Title: PF3D7_1248600 (GPI transamidase component PIG-S) in Plasmodium falciparum

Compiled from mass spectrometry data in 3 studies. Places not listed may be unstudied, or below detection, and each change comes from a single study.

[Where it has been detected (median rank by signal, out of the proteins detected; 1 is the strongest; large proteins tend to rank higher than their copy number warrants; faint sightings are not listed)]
- gametocytes  no. 1700 of 4300 (1 study)
- stage V gametocytes  no. 1500 of 2300 (1 study)
- cultured cells  no. 2600 of 3900 (2 studies, 2500 to 2700)